**SDS-soluble residual protein fraction of Escherichia coli K-12 MG1655 (rows 1–325 of 650)**

E. coli K-12 MG1655 from LB cultures in early stationary phase was fractionated by sequential solubilization. After Tris buffer and then Triton X-100 had removed soluble and inner membrane proteins, the remaining insoluble material was dissolved in SDS. This last extract is expected to carry the outer membrane and peptidoglycan-associated proteins that resist milder detergents.

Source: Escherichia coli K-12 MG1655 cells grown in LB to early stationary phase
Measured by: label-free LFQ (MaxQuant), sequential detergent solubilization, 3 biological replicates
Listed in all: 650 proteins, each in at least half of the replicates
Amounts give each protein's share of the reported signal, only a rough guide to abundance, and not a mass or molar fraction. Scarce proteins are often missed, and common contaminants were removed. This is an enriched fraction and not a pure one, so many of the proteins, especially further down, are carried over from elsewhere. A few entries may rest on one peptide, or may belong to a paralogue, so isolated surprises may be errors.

ompA – Outer membrane protein A: 16%
gatC – PTS system galactitol-specific EIIC component: 2.1%
kbp – Potassium binding protein Kbp: 2.1%
atpD – ATP synthase subunit beta: 2%
pal – Peptidoglycan-associated lipoprotein: 1.6%
treB – PTS system trehalose-specific EIIBC component: 1.6%
dps – DNA protection during starvation protein: 1.4%
seqA – Negative modulator of initiation of replication: 1.4%
ftsH – ATP-dependent zinc metalloprotease FtsH: 1.2%
cydA – Cytochrome bd-I ubiquinol oxidase subunit 1: 1.1%
rpsJ – Small ribosomal subunit protein uS10: 1%
bamA – Outer membrane protein assembly factor BamA: 1%
ybjP – Uncharacterized lipoprotein YbjP: 0.94%
rplE – Large ribosomal subunit protein uL5: 0.94%
secD – Protein translocase subunit SecD: 0.9%
tufA/tufB – Elongation factor Tu 1: 0.86%
hflK – Modulator of FtsH protease HflK: 0.82%
rplT – Large ribosomal subunit protein bL20: 0.82%
glpK – Glycerol kinase: 0.8%
glgB – 1,4-alpha-glucan branching enzyme GlgB: 0.78%
yajC – Sec translocon accessory complex subunit YajC: 0.78%
atpA – ATP synthase subunit alpha: 0.75%
atpF – ATP synthase subunit b: 0.72%
hflC – Modulator of FtsH protease HflC: 0.69%
rpsB – Small ribosomal subunit protein uS2: 0.68%
tolC – Outer membrane protein TolC: 0.68%
rplN – Large ribosomal subunit protein uL14: 0.64%
lptD – LPS-assembly protein LptD: 0.63%
narG – Respiratory nitrate reductase 1 alpha chain: 0.62%
rplB – Large ribosomal subunit protein uL2: 0.62%
rplJ – Large ribosomal subunit protein uL10: 0.61%
pntA – NAD(P) transhydrogenase subunit alpha: 0.6%
rpsD – Small ribosomal subunit protein uS4: 0.6%
rpsC – Small ribosomal subunit protein uS3: 0.59%
rplL – Large ribosomal subunit protein bL12: 0.58%
ompW – Outer membrane protein W: 0.56%
ndh – Type II NADH:quinone oxidoreductase: 0.54%
btsT – Pyruvate/proton symporter BtsT: 0.51%
acrB – Multidrug efflux pump subunit AcrB: 0.51%
wzzB – Chain length determinant protein: 0.5%
adhE – Bifunctional aldehyde-alcohol dehydrogenase AdhE: 0.5%
rplK – Large ribosomal subunit protein uL11: 0.49%
rpsI – Small ribosomal subunit protein uS9: 0.48%
mreB – Cell shape-determining protein MreB: 0.46%
glgA – Glycogen synthase: 0.46%
rpsL – Small ribosomal subunit protein uS12: 0.46%
hemX – Protein HemX: 0.46%
gadC – Glutamate/gamma-aminobutyrate antiporter: 0.44%
plsB – Glycerol-3-phosphate acyltransferase: 0.43%
rplD – Large ribosomal subunit protein uL4: 0.43%
fecA – Fe(3+) dicitrate transport protein FecA: 0.42%
atpG – ATP synthase gamma chain: 0.42%
rne – Ribonuclease E: 0.41%
sdhA – Succinate dehydrogenase flavoprotein subunit: 0.4%
rplU – Large ribosomal subunit protein bL21: 0.4%
secA – Protein translocase subunit SecA: 0.4%
malK – Maltose/maltodextrin import ATP-binding protein MalK: 0.39%
fhuA – Ferrichrome outer membrane transporter/phage receptor: 0.38%
zapG – Z-ring associated protein G: 0.38%
hybC – Hydrogenase-2 large chain: 0.38%
dcuA – C4-dicarboxylate transporter DcuA: 0.38%
rodZ – Cytoskeleton protein RodZ: 0.37%
aceF – Dihydrolipoyllysine-residue acetyltransferase component of pyruvate dehydrogenase complex: 0.36%
gatZ – D-tagatose-1,6-bisphosphate aldolase subunit GatZ: 0.36%
gatY – D-tagatose-1,6-bisphosphate aldolase subunit GatY: 0.36%
mlaA – Intermembrane phospholipid transport system lipoprotein MlaA: 0.35%
osmE – Osmotically-inducible putative lipoprotein OsmE: 0.34%
pntB – NAD(P) transhydrogenase subunit beta: 0.34%
slp – Outer membrane protein Slp: 0.34%
tnaA – Tryptophanase: 0.34%
ptsG – PTS system glucose-specific EIICB component: 0.33%
manX – PTS system mannose-specific EIIAB component: 0.33%
bamD – Outer membrane protein assembly factor BamD: 0.33%
tnaB – Low affinity tryptophan permease: 0.31%
bamC – Outer membrane protein assembly factor BamC: 0.31%
slyB – Outer membrane lipoprotein SlyB: 0.3%
btuB – Vitamin B12 transporter BtuB: 0.3%
ompT – Protease 7: 0.3%
msbA – ATP-dependent lipid A-core flippase: 0.29%
ffh – Signal recognition particle protein: 0.29%
hemY – Protein HemY: 0.29%
acrA – Multidrug efflux pump subunit AcrA: 0.29%
groEL – Chaperonin GroEL: 0.28%
cydB – Cytochrome bd-I ubiquinol oxidase subunit 2: 0.28%
sohB – Probable protease SohB: 0.27%
recA – Protein RecA: 0.27%
rpsM – Small ribosomal subunit protein uS13: 0.27%
degP – Periplasmic serine endoprotease DegP: 0.26%
secY – Protein translocase subunit SecY: 0.26%
ftsZ – Cell division protein FtsZ: 0.26%
nuoC – NADH-quinone oxidoreductase subunit C/D: 0.26%
glpC – Anaerobic glycerol-3-phosphate dehydrogenase subunit C: 0.25%
damX – Cell division protein DamX: 0.25%
yqjD – Uncharacterized protein YqjD: 0.25%
rpsU – Small ribosomal subunit protein bS21: 0.24%
rpsG – Small ribosomal subunit protein uS7: 0.24%
rpsO – Small ribosomal subunit protein uS15: 0.23%
nagE – PTS system N-acetylglucosamine-specific EIICBA component: 0.23%
ppiD – Periplasmic chaperone PpiD: 0.23%
rplF – Large ribosomal subunit protein uL6: 0.23%
rpsK – Small ribosomal subunit protein uS11: 0.22%
aceE – Pyruvate dehydrogenase E1 component: 0.22%
cyoB – Cytochrome bo(3) ubiquinol oxidase subunit 1: 0.22%
glpF – Glycerol uptake facilitator protein: 0.22%
yidC – Membrane protein insertase YidC: 0.21%
atpH – ATP synthase subunit delta: 0.21%
rpmB – Large ribosomal subunit protein bL28: 0.2%
frdA – Fumarate reductase flavoprotein subunit: 0.2%
mtlA – PTS system mannitol-specific EIICBA component: 0.2%
rplX – Large ribosomal subunit protein uL24: 0.2%
elaB – Protein ElaB: 0.2%
minD – Septum site-determining protein MinD: 0.2%
rplM – Large ribosomal subunit protein uL13: 0.19%
secB – Protein-export protein SecB: 0.19%
rpsE – Small ribosomal subunit protein uS5: 0.19%
dmsA – Dimethyl sulfoxide reductase DmsA: 0.19%
lptE – LPS-assembly lipoprotein LptE: 0.18%
lpp – Major outer membrane lipoprotein Lpp: 0.18%
pnp – Polyribonucleotide nucleotidyltransferase: 0.18%
fabZ – 3-hydroxyacyl-[acyl-carrier-protein] dehydratase FabZ: 0.18%
rplQ – Large ribosomal subunit protein bL17: 0.18%
mrcB – Penicillin-binding protein 1B: 0.18%
wbbK – Putative glycosyltransferase WbbK: 0.18%
glpT – Glycerol-3-phosphate transporter: 0.18%
rplO – Large ribosomal subunit protein uL15: 0.18%
clpA – ATP-dependent Clp protease ATP-binding subunit ClpA: 0.18%
skp – Chaperone protein Skp: 0.18%
accD – Acetyl-coenzyme A carboxylase carboxyl transferase subunit beta: 0.17%
ompC – Outer membrane porin C: 0.17%
srlE – PTS system glucitol/sorbitol-specific EIIB component: 0.17%
ynfB – UPF0482 protein YnfB: 0.17%
cyoA – Cytochrome bo(3) ubiquinol oxidase subunit 2: 0.17%
dcrB – Inner membrane lipoprotein DcrB: 0.17%
tdcB – L-threonine dehydratase catabolic TdcB: 0.16%
rplV – Large ribosomal subunit protein uL22: 0.16%
oppF – Oligopeptide transport ATP-binding protein OppF: 0.16%
hybA – Hydrogenase-2 operon protein HybA: 0.16%
yibN – Uncharacterized protein YibN: 0.16%
rpoA – DNA-directed RNA polymerase subunit alpha: 0.15%
emrA – Multidrug export protein EmrA: 0.15%
lpdA – Dihydrolipoyl dehydrogenase: 0.15%
mdtF – Multidrug resistance protein MdtF: 0.15%
rpsA – Small ribosomal subunit protein bS1: 0.15%
ydgH – Protein YdgH: 0.15%
yqjE – Inner membrane protein YqjE: 0.15%
wbbI – Beta-1,6-galactofuranosyltransferase WbbI: 0.14%
pepA – Cytosol aminopeptidase: 0.14%
sdhB – Succinate dehydrogenase iron-sulfur subunit: 0.14%
qmcA – Protein QmcA: 0.14%
rpsF – Small ribosomal subunit protein bS6: 0.14%
ygaM – Uncharacterized protein YgaM: 0.14%
cstA – Peptide transporter CstA: 0.14%
rpmA – Large ribosomal subunit protein bL27: 0.14%
dnaJ – Chaperone protein DnaJ: 0.14%
glyQ – Glycine--tRNA ligase alpha subunit: 0.14%
clpX – ATP-dependent Clp protease ATP-binding subunit ClpX: 0.13%
ftsN – Cell division protein FtsN: 0.13%
tig – Trigger factor: 0.13%
rplS – Large ribosomal subunit protein bL19: 0.13%
yedD – Uncharacterized lipoprotein YedD: 0.13%
yfdH – Prophage bactoprenol glucosyl transferase homolog: 0.13%
accA – Acetyl-coenzyme A carboxylase carboxyl transferase subunit alpha: 0.13%
narH – Respiratory nitrate reductase 1 beta chain: 0.13%
ygiB – UPF0441 protein YgiB: 0.13%
glyS – Glycine--tRNA ligase beta subunit: 0.12%
glpD – Aerobic glycerol-3-phosphate dehydrogenase: 0.12%
bamB – Outer membrane protein assembly factor BamB: 0.12%
rplA – Large ribosomal subunit protein uL1: 0.12%
mlaD – Intermembrane phospholipid transport system binding protein MlaD: 0.12%
dcuB – Anaerobic C4-dicarboxylate transporter DcuB: 0.12%
mdoH – Glucans biosynthesis glucosyltransferase H: 0.12%
proP – Proline/betaine transporter: 0.12%
rpoC – DNA-directed RNA polymerase subunit beta': 0.12%
ibpB – Small heat shock protein IbpB: 0.12%
rpoB – DNA-directed RNA polymerase subunit beta: 0.12%
yhiI – Uncharacterized protein YhiI: 0.12%
rpsS – Small ribosomal subunit protein uS19: 0.12%
hslU – ATP-dependent protease ATPase subunit HslU: 0.12%
lon – Lon protease: 0.12%
rpsP – Small ribosomal subunit protein bS16: 0.12%
pflB – Formate acetyltransferase 1: 0.11%
sucB – Dihydrolipoyllysine-residue succinyltransferase component of 2-oxoglutarate dehydrogenase complex: 0.11%
nuoA – NADH-quinone oxidoreductase subunit A: 0.11%
proV – Glycine betaine/proline betaine transport system ATP-binding protein ProV: 0.11%
ppsA – Phosphoenolpyruvate synthase: 0.11%
rplC – Large ribosomal subunit protein uL3: 0.11%
zntA – Zinc/cadmium/lead-transporting P-type ATPase: 0.11%
rpsH – Small ribosomal subunit protein uS8: 0.11%
waaA – 3-deoxy-D-manno-octulosonic acid transferase: 0.11%
metQ – D-methionine-binding lipoprotein MetQ: 0.1%
accC – Biotin carboxylase: 0.1%
ompX – Outer membrane protein X: 0.1%
ftsI – Peptidoglycan D,D-transpeptidase FtsI: 0.1%
putA – Bifunctional protein PutA: 0.1%
yiaF – Uncharacterized protein YiaF: 0.1%
hldE – Bifunctional protein HldE: 0.099%
flu – Antigen 43: 0.098%
nupC – Nucleoside permease NupC: 0.098%
wzzE – ECA polysaccharide chain length modulation protein: 0.097%
aas – Bifunctional protein Aas: 0.097%
rcsF – Outer membrane lipoprotein RcsF: 0.096%
yajG – Uncharacterized lipoprotein YajG: 0.096%
gatA – PTS system galactitol-specific EIIA component: 0.095%
tsx – Nucleoside-specific channel-forming protein Tsx: 0.095%
fiu – Catecholate siderophore receptor Fiu: 0.095%
fadE – Acyl-coenzyme A dehydrogenase: 0.094%
gyrB – DNA gyrase subunit B: 0.094%
gatD – Galactitol 1-phosphate 5-dehydrogenase: 0.093%
rpsT – Small ribosomal subunit protein bS20: 0.093%
mltA – Membrane-bound lytic murein transglycosylase A: 0.093%
fruA – PTS system fructose-specific EIIB'BC component: 0.093%
eno – Enolase: 0.092%
ybhG – UPF0194 membrane protein YbhG: 0.092%
mgtA – Magnesium-transporting ATPase, P-type 1: 0.09%
copA – Copper-exporting P-type ATPase: 0.09%
glpA – Anaerobic glycerol-3-phosphate dehydrogenase subunit A: 0.089%
ygiM – Uncharacterized protein YgiM: 0.088%
yedE – Probable transporter YedE: 0.087%
fepA – Ferrienterobactin receptor: 0.087%
malP – Maltodextrin phosphorylase: 0.086%
malT – HTH-type transcriptional regulator MalT: 0.086%
alaS – Alanine--tRNA ligase: 0.086%
mscK – Mechanosensitive channel MscK: 0.086%
yiaD – Probable lipoprotein YiaD: 0.085%
corA – Magnesium transport protein CorA: 0.082%
sucA – 2-oxoglutarate dehydrogenase E1 component: 0.081%
gntT – High-affinity gluconate transporter: 0.081%
rcsD – Phosphotransferase RcsD: 0.08%
secG – Protein-export membrane protein SecG: 0.08%
pqiB – Intermembrane transport protein PqiB: 0.079%
yqjK – Uncharacterized protein YqjK: 0.079%
hupA – DNA-binding protein HU-alpha: 0.079%
rpoD – RNA polymerase sigma factor RpoD: 0.078%
infB – Translation initiation factor IF-2: 0.078%
tamB – Translocation and assembly module subunit TamB: 0.077%
letB – Lipophilic envelope-spanning tunnel protein B: 0.076%
blc – Outer membrane lipoprotein Blc: 0.075%
hemG – Protoporphyrinogen IX dehydrogenase [quinone]: 0.074%
yadG – Uncharacterized ABC transporter ATP-binding protein YadG: 0.074%
uspF – Universal stress protein F: 0.073%
gyrA – DNA gyrase subunit A: 0.072%
dmlA – D-malate dehydrogenase [decarboxylating]: 0.072%
djlA – Co-chaperone protein DjlA: 0.072%
dctA – Aerobic C4-dicarboxylate transport protein: 0.072%
rhlB – ATP-dependent RNA helicase RhlB: 0.071%
tmaR – Pole-localizer protein TmaR: 0.071%
rho – Transcription termination factor Rho: 0.069%
secF – Protein translocase subunit SecF: 0.069%
mipA – MltA-interacting protein: 0.069%
lepA – Elongation factor 4: 0.069%
lolB – Outer-membrane lipoprotein LolB: 0.068%
rpmD – Large ribosomal subunit protein uL30: 0.068%
nuoH – NADH-quinone oxidoreductase subunit H: 0.067%
oppD – Oligopeptide transport ATP-binding protein OppD: 0.066%
rplP – Large ribosomal subunit protein uL16: 0.066%
manZ – PTS system mannose-specific EIID component: 0.066%
dmsB – Anaerobic dimethyl sulfoxide reductase chain B: 0.065%
dolP – Outer membrane lipoprotein DolP: 0.065%
tdcC – Threonine/serine transporter TdcC: 0.063%
dacC – D-alanyl-D-alanine carboxypeptidase DacC: 0.062%
yaiW – Uncharacterized protein YaiW: 0.062%
atpC – ATP synthase epsilon chain: 0.062%
hybO – Hydrogenase-2 small chain: 0.061%
exbB – Biopolymer transport protein ExbB: 0.061%
cpxA – Sensor histidine kinase CpxA: 0.061%
ibpA – Small heat shock protein IbpA: 0.061%
lptB – Lipopolysaccharide export system ATP-binding protein LptB: 0.06%
fdoG – Formate dehydrogenase-O major subunit: 0.06%
cirA – Colicin I receptor: 0.059%
mrdA – Peptidoglycan D,D-transpeptidase MrdA: 0.059%
potA – Spermidine/putrescine import ATP-binding protein PotA: 0.058%
lapA – Lipopolysaccharide assembly protein A: 0.058%
macA – Macrolide export protein MacA: 0.057%
nhaB – Na(+)/H(+) antiporter NhaB: 0.056%
mscL – Large-conductance mechanosensitive channel: 0.055%
thrA – Bifunctional aspartokinase/homoserine dehydrogenase 1: 0.055%
yfdI – Uncharacterized protein YfdI: 0.054%
lamB – Maltoporin: 0.054%
ygeR – Uncharacterized lipoprotein YgeR: 0.052%
lnt – Apolipoprotein N-acyltransferase: 0.052%
ftsX – Cell division protein FtsX: 0.052%
dnaK – Chaperone protein DnaK: 0.051%
ftsE – Cell division ATP-binding protein FtsE: 0.051%
sdaC – Serine transporter SdaC: 0.05%
plsC – 1-acyl-sn-glycerol-3-phosphate acyltransferase: 0.05%
yjiN – Uncharacterized protein YjiN: 0.05%
cfa – Cyclopropane-fatty-acyl-phospholipid synthase: 0.05%
clsA – Cardiolipin synthase A: 0.049%
dadA – D-amino acid dehydrogenase: 0.049%
frdB – Fumarate reductase iron-sulfur subunit: 0.049%
yhhA – Uncharacterized protein YhhA: 0.049%
ynfG – Probable anaerobic dimethyl sulfoxide reductase chain YnfG: 0.049%
fdoH – Formate dehydrogenase-O iron-sulfur subunit: 0.048%
selD – Selenide, water dikinase: 0.047%
dacB – D-alanyl-D-alanine carboxypeptidase DacB: 0.047%
nuoG – NADH-quinone oxidoreductase subunit G: 0.047%
emtA – Endo-type membrane-bound lytic murein transglycosylase A: 0.047%
rcsB – Transcriptional regulatory protein RcsB: 0.046%
rpsR – Small ribosomal subunit protein bS18: 0.046%
yfhM – Alpha-2-macroglobulin: 0.046%
nuoI – NADH-quinone oxidoreductase subunit I: 0.046%
tamA – Translocation and assembly module subunit TamA: 0.046%
fusA – Elongation factor G: 0.046%
nuoF – NADH-quinone oxidoreductase subunit F: 0.045%
tolQ – Tol-Pal system protein TolQ: 0.045%
degQ – Periplasmic pH-dependent serine endoprotease DegQ: 0.045%
rcsC – Sensor histidine kinase RcsC: 0.045%
sppA – Protease 4: 0.044%
kgtP – Alpha-ketoglutarate permease: 0.044%
malF – Maltose/maltodextrin transport system permease protein MalF: 0.044%
lptG – Lipopolysaccharide export system permease protein LptG: 0.042%
dhaL – PEP-dependent dihydroxyacetone kinase, ADP-binding subunit DhaL: 0.042%
hrpA – ATP-dependent RNA helicase HrpA: 0.041%
rpsN – Small ribosomal subunit protein uS14: 0.041%
mdtE – Multidrug resistance protein MdtE: 0.041%
ydgA – Protein YdgA: 0.041%
aspA – Aspartate ammonia-lyase: 0.041%
mltB – Membrane-bound lytic murein transglycosylase B: 0.041%
nuoB – NADH-quinone oxidoreductase subunit B: 0.04%
ydhQ – Protein YdhQ: 0.04%
mreC – Cell shape-determining protein MreC: 0.04%
waaU – Putative lipopolysaccharide heptosyltransferase 4: 0.04%
dedD – Cell division protein DedD: 0.04%
crp – DNA-binding transcriptional dual regulator CRP: 0.039%
ydcL – Uncharacterized lipoprotein YdcL: 0.039%

Outer membrane protein A leads by a wide margin. Other outer membrane and envelope proteins follow, including Pal, BamA, TolC, LptD, OmpW and FecA. Inner membrane proteins such as FtsH with HflK and HflC, SecD, YajC and AcrB, and several ribosomal proteins, also appear, so the fraction is enriched for the cell envelope but not limited to it.